Mus musculus Ppl – Periplakin [Q9R269]

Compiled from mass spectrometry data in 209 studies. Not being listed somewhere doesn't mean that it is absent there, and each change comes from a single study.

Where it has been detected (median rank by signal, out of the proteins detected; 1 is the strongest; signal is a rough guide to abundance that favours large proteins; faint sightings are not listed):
• alveolar type 2 cells — rank 18 of 3700 (1 study)
• cornea (Mus musculus with Homo sapiens) — rank 52 of 830 (1 study)
• skin fibroblasts — rank 160 of 5400 (1 study)
• back skin — rank 140 of 3600 (1 study)
• trachea — rank 86 of 1300 (1 study)
• cornea — rank 96 of 1000 (2 studies, 46 to 150)
• type II pneumocytes — rank 130 of 1600 (1 study)
• skin — rank 210 of 2600 (4 studies, 86 to 450)
• kidney medullary cells — rank 270 of 4200 (1 study)
• paw skin — rank 360 of 6900 (2 studies)
• colon epithelium (Mus musculus with Citrobacter rodentium) — rank 350 of 6300 (1 study)
• tear fluid — rank 170 of 1300 (2 studies, 160 to 180)
• diaphragm — rank 380 of 6100 (1 study)
• lens fiber cells — rank 250 of 2300 (1 study)
• forepaw — rank 300 of 3500 (1 study)
• stomach — rank 460 of 7700 (3 studies, 200 to 520)
• lung — rank 410 of 5000 (21 studies, middle half 260 to 830)
• saliva — rank 320 of 2700 (1 study)
• cortical GFP-negative cells — rank 440 of 3900 (2 studies, 400 to 500)
• mammary tumor cells — rank 460 of 2700 (1 study)
• colon epithelial cells — rank 640 of 4700 (5 studies, 500 to 1900)
• AML12 cells — rank 630 of 4100 (3 studies, 200 to 860)
• visceral adipose tissue — rank 810 of 6300 (2 studies, 750 to 880)
• KP-1 cells — rank 620 of 3600 (1 study)
• KPK cells — rank 650 of 3700 (1 study)
• gonadal adipose tissue — rank 870 of 6400 (1 study)
• tendon — rank 520 of 2300 (1 study)
• pancreatic cancer cells — rank 980 of 7100 (1 study)
• intestine — rank 1100 of 7800 (2 studies, 660 to 1500)
• amniotic fluid — rank 290 of 530 (1 study)
• pancreatic cancer organoids — rank 950 of 5100 (1 study)
• iKras PDAC cells — rank 960 of 5100 (1 study)
• EpH4 cells — rank 610 of 1800 (1 study)
• epididymal white adipose tissue — rank 1000 of 4800 (5 studies, 620 to 3800)
• muscle — rank 860 of 3500 (1 study)
• hepatocytes — rank 1200 of 5300 (4 studies, 760 to 1800)
• renal proximal tubule cells — rank 740 of 2000 (1 study)
• intestinal crypts — rank 1000 of 3800 (2 studies, 400 to 1600)
• mIMCD-3 cells — rank 1200 of 5100 (2 studies, 630 to 1800)
• cardiomyocytes — rank 520 of 910 (1 study)
• orthotopic ovarian tumor — rank 560 of 930 (1 study)
• subcutaneous white adipose tissue — rank 1400 of 6100 (3 studies, 1000 to 3300)
• aorta — rank 1300 of 4600 (2 studies, 75 to 2400)
• lung tumor-derived cells — rank 820 of 1800 (1 study)
• ear dermis — rank 870 of 2000 (1 study)
• left atrium — rank 1500 of 5300 (2 studies, 480 to 2600)
• reprogrammed hepatocytes — rank 1400 of 3800 (1 study)
• heart left ventricle — rank 1500 of 4700 (2 studies, 1100 to 1900)
• subcutaneous adipose tissue — rank 1800 of 6200 (2 studies, 1200 to 2400)
• right atrium — rank 1700 of 5500 (2 studies, 610 to 2800)
• colon (Mus musculus with Citrobacter rodentium) — rank 1600 of 4700 (1 study)
• LM3 cells — rank 1800 of 5800 (1 study)
• large intestine — rank 2100 of 7300 (1 study)
• primary hepatocytes — rank 1700 of 4900 (2 studies, 900 to 2500)
• heart — rank 1700 of 4800 (10 studies, middle half 1200 to 2000)
• lung tumor — rank 1700 of 5000 (2 studies, 720 to 2800)
• gastric epithelial cells — rank 1700 of 4400 (1 study)
• blood basophils — rank 1600 of 3700 (1 study)
• TtT/GF cells — rank 1200 of 2000 (1 study)
• liver — rank 2100 of 5700 (38 studies, middle half 1500 to 3400)
• pancreas — rank 2400 of 7400 (2 studies, 1700 to 3000)
• back skin dermis — rank 1200 of 1900 (1 study)
• kidney — rank 2100 of 5700 (21 studies, middle half 1400 to 2500)
• frontal cortex — rank 1800 of 4200 (1 study)
• MIN6 cells — rank 2600 of 8300 (1 study)
• small cell lung cancer cells — rank 2200 of 5700 (1 study)
• spleen — rank 2500 of 7000 (6 studies, 1300 to 3200)
• glomerulus — rank 2200 of 5400 (2 studies, 830 to 3600)
• intestinal organoids — rank 2000 of 4600 (1 study)
• hepatoma cells — rank 2800 of 8600 (1 study)
• Purkinje cells — rank 1600 of 2600 (1 study)
• thoracic aorta — rank 2800 of 7900 (1 study)
• Hepa 1-6 cells — rank 2800 of 7800 (1 study)
• small intestine — rank 2500 of 6000 (2 studies, 1400 to 3600)
• left ventricle — rank 2300 of 5100 (2 studies, 2100 to 2600)
• sciatic nerve — rank 2700 of 6400 (3 studies, 2300 to 4300)
• sperm — rank 2300 of 4600 (2 studies, 1900 to 2800)
• colon — rank 2700 of 6100 (6 studies, 710 to 7000)
• ovary — rank 2900 of 6900 (2 studies, 2200 to 3700)
• naive CD4+ T cells — rank 2400 of 4500 (1 study)
• pancreatic islets — rank 3100 of 7200 (4 studies, 410 to 4100)
• astrocytes — rank 2900 of 5500 (1 study)
• right ventricle — rank 2800 of 4900 (3 studies, 1600 to 3400)
• MEF cells — rank 3100 of 5100 (1 study)
• pericytes — rank 3100 of 5000 (1 study)
• peritoneal mast cells — rank 3000 of 4700 (1 study)
• microglia — rank 3900 of 7800 (2 studies, 2900 to 4800)
• brown adipose tissue — rank 3400 of 6000 (3 studies, 2100 to 3700)
• lung adenocarcinoma cells — rank 3300 of 5500 (1 study)
• femur — rank 3700 of 6200 (1 study)
• peritoneal exudate cells — rank 3300 of 4700 (1 study)
• intestinal epithelial cells — rank 4100 of 7300 (1 study)
• embryonic stem cells — rank 4300 of 7200 (1 study)
• forearm bone — rank 4100 of 6400 (1 study)
• lung fibroblasts — rank 4400 of 7100 (1 study)
• adipose tissue — rank 4300 of 6500 (1 study)
• somites — rank 5000 of 7500 (1 study)

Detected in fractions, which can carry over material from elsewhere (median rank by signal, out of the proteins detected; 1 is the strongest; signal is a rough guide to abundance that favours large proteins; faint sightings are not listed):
• urinary bladder, integral membranes — rank 160 of 1800 (1 study)
• TKE2 cells, extracellular vesicles — rank 160 of 1200 (1 study)
• iKras PDAC cells, OOPS organic phase — rank 310 of 2600 (1 study)
• lung, extracellular vesicles — rank 340 of 2600 (1 study)
• lung, integral membranes — rank 340 of 2200 (1 study)
• lung, insoluble fraction — rank 350 of 2000 (1 study)
• prostate dorsolateral lobe, extracellular matrix — rank 300 of 1200 (1 study)
• lung, soluble fraction — rank 390 of 1900 (1 study)
• lung, nuclear extract — rank 950 of 7400 (1 study)
• striatum, synaptic membranes — rank 630 of 3000 (1 study)
• heart, mitochondria — rank 590 of 2000 (1 study)
• iKras PDAC cells, RNA-bound proteins (OOPS interface) — rank 730 of 2600 (1 study)
• hippocampus, synaptic membranes — rank 830 of 2900 (1 study)
• prefrontal cortex, synaptic membranes — rank 880 of 3100 (1 study)

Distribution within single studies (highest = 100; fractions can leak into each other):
• left atrium 100, right atrium 71, right ventricle 16, left ventricle 3
• liver 100, kidney 35, brain 11
• kidney 100, liver 75, brain 34
• lung 100, stomach 77, gonadal adipose tissue 64, subcutaneous white adipose tissue 31, down to spleen 13
• paw skin 100, sciatic nerve 10, dorsal spinal cord 3
• fractions of 4T1 cells: large extracellular vesicles 100, 2800 g pellet 68, blebbisomes 55, small extracellular vesicles 31, down to motile vesicles 26

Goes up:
• amniotic fluid of mouse fetuses; day 17 vs day 15: 11-fold (n=3)
• amniotic fluid of mouse fetuses; day 17 vs day 11: 4-fold (n=3)
• single pre-implantation mouse embryos; FOXO inhibitor vs none, both under mTOR inhibitor for 5 days: 1.5-fold (n=4)
• isolated colonic epithelial cells of mice; Citrobacter rodentium infection (14 days) vs uninfected, in epithelial Dhps-deleted mice: 4.9-fold (n=3)
• isolated colonic epithelial cells of mice; epithelial Dhps deletion vs floxed control, both infected with Citrobacter rodentium: 7.6-fold (n=3)
• EpCAM+ colonic epithelial cells sorted from distal colon of C57BL/6 mice; C. rodentium-attached vs non-attached cells, wild-type infection at 6 dpi: 1.4-fold (n=3)
• small intestinal organoids from VillinCreER T2 Cdk8 flox/flox Cdk19 knockout mice; 4-OHT-induced Cdk8 deletion (Cdk8/19 knockout) vs ethanol vehicle: 1.8-fold (n=3)
• kidney of C57BL/6J mice; 4 weeks vs 1 week of age: 1.6-fold (n=10)
• extracted fraction of kidneys from mice; Pkd1nl/nl vs wild type: quantified only in Pkd1 nl/nl (n=4)
• whole lenses of postnatal day 1 C57BL/6J mice; K6W-Ub transgenic vs wild type, at postnatal day 1: 1.4-fold (n=3)
• whole lenses of postnatal day 1 C57BL/6J mice vs whole lenses of embryonic day 15.5 C57BL/6J mice; postnatal day 1 vs embryonic day 15.5, wild type: 1.5-fold (n=3)
• whole lenses of postnatal day 30 C57BL/6J mice vs whole lenses of postnatal day 1 C57BL/6J mice; postnatal day 30 vs postnatal day 1, wild type: 2.2-fold (n=3)
• livers of 5-week-old HyD-LIR flox/flox mice; hepatocyte-specific HyD-LIR-Venus expression (Alb-Cre) vs HyD-LIR flox/flox control without Cre: 4.6-fold
• liver of C57BL/6N-background mice; Apc/Smad4 intestinal cancer cachexia vs wild-type littermates, males: 4.2-fold (n=2)
• liver of male C57BL/6 mice; CCl4 vs olive oil control: 1.7-fold (n=3)
• livers of adult female mice after 24 h fasting; hepatocyte Tsc1 knockout vs wild type: 1.4-fold (n=4)
• livers of adult female mice after 24 h fasting; hepatocyte Tsc1 knockout with RagA GTP vs wild type: 3-fold (n=4)
• liver of mice; liver-specific Lonp1 knockout vs wild type: 2.1-fold (n=3)
• liver of mice; high-fat diet vs normal chow diet: 2.9-fold (n=8)
• quiescent primary lung fibroblasts from mice, grown to confluence in culture; 32 °C vs 37 °C, both in 350 mOsm/l medium: 2-fold (n=2)
• primary hepatocytes isolated from liver of adult male C57BL/6NTac mice and 2D-cultured vs liver of adult male C57BL/6NTac mice; 24 h 2D culture of primary hepatocytes vs whole liver: 2.7-fold (n=8)
• sciatic nerve of C57BL/6J mice; 14-week-old vs 4-week-old females: 2.2-fold (n=3)

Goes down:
• membrane fraction of bone marrow cells from INR leukemic mice co-cultured with bone marrow endothelial cells; Compound 27 Elovl1 inhibitor (7 days) vs vehicle: 1.7-fold (n=3)
• brown adipose tissue of adult mice; germline Ucp1 knockout vs wild type: 1.7-fold (n=8)
• mouse embryonic fibroblasts and early iPSC colonies during reprogramming with Yamanaka factors; day 3 vs day 0 of reprogramming, CYLD-deficient: 1.6-fold (n=3)
• immortalized mouse macrophages (wild type); LPS (6 h) vs untreated: 2.8-fold (n=3)
• immortalized mouse macrophages (wild type); LPS (24 h) vs untreated: 3.6-fold (n=3)
• Slc33a1 knockout KPK mouse lung cancer cells; Slc33a1 knockout with empty vector vs Slc33a1 cDNA add-back: 1.4-fold (n=3)
• mouse oocytes and preimplantation embryos; late 1-cell embryo vs MII oocyte: quantified only in MII oocyte (n=3)
• liver of male C57BL/6 mice; NPLC0393 vs no NPLC0393, both with CCl4: 1.5-fold (n=3)
• lung tissue of mice; bleomycin vs saline, in Vcan heterozygous mice: 1.9-fold (n=3)
• lung of adult C57BL/6J mice; bleomycin (21 days) vs PBS, in wild type: 1.4-fold (n=3)
• mouse lung tumor-derived cells expressing Eml4-Alk variant 1; lorlatinib vs DMSO: 3.7-fold (n=4)
• cultured NG2-positive pericytes from mouse skin; siRNA knockdown vs negative control siRNA: 4.5-fold (n=3)
• subcutaneous white adipose tissue of adult male C57BL/6 mice; high-fat diet vs control diet: 4.2-fold (n=6)
• tears of adult female mice; corneal abrasion (18 h) vs basal, in Pax6+/+ mice: 2.3-fold (n=5)
• tears of adult female mice; corneal abrasion (18 h) vs basal, in Pax6+/- mutant mice: 1.7-fold (n=5)
• tears of adult male mice; corneal abrasion (18 h) vs basal, in Pax6+/+ mice: 1.9-fold (n=5)
• tears of adult male mice; corneal abrasion (18 h) vs basal, in Pax6+/- mutant mice: 1.7-fold (n=5)
• visceral white adipose tissue of adult male C57BL/6 mice; high-fat diet vs control diet: 2.1-fold (n=6)

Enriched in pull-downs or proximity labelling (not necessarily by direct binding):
• streptavidin pull-downs from biotin-labelled mouse IMCD3 cells; cilia-targeted BioID2 vs BioID2 alone, both wild type: 4.7-fold (n=6, technical repeats)
• streptavidin pull-downs from mouse IMCD3 cells expressing BioID2 fusion constructs; cilia-targeted BioID2 vs BioID2 alone, in Dlg1 knockout cells: 2.4-fold (n=6, technical repeats)
• chromatin immunoprecipitates from formaldehyde-crosslinked liver of C57BL/6N mice; PROX1 pull-down vs IgG control: quantified only in PROX1 (n=4)
• chromatin immunoprecipitates from formaldehyde-crosslinked lung of C57BL/6N mice; BMAL1 pull-down vs IgG control, ZT4: 5.2-fold (n=3)
• chromatin immunoprecipitates from formaldehyde-crosslinked lung of C57BL/6N mice; BMAL1 pull-down vs IgG control, ZT7: 4.1-fold (n=3)

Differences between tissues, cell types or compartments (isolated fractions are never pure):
• extracellular vesicles from mouse 4T1 breast cancer cells; MoVes vs large EVs: 4.2-fold lower (n=3)
• Mus musculus; cTECs vs mTECs: 1.4-fold lower (n=3)
• Mus musculus; kidney vs brain: 3.2-fold higher (n=2)
• Mus musculus; kidney vs brain: 2.9-fold higher (n=2)
• heart tissue of mice; left atrium vs left ventricle: 25-fold higher (n=3)
• Mus musculus; liver vs brain: 9.2-fold higher (n=2)
• Mus musculus; liver vs brain: 2.2-fold higher (n=2)
• Mus musculus nuclear extract; lung vs liver, ZT7: 6.2-fold higher (n=3)
• Mus musculus nuclear extract; lung vs liver, ZT10: 9.9-fold higher (n=3)
• heart tissue of mice; right atrium vs right ventricle: 4.3-fold higher (n=3)

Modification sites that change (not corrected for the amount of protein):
• S14 phosphorylation (Q9R269): quiescent primary lung fibroblasts from mice, grown to confluence in culture; 32 °C vs 37 °C, both in 350 mOsm/l medium: 3.5-fold higher (n=2)
• S14 phosphorylation (Q9R269): mouse NMuMG mammary epithelial cells stably expressing the indicated construct; Fgfr2 lacking exon 18 overexpression vs GFP: 1.8-fold lower (n=4)
• S14 phosphorylation (Q9R269): mouse NMuMG mammary epithelial cells stably expressing the indicated construct; Fgfr2 lacking exon 18 vs full-length Fgfr2: 1.6-fold lower (n=4)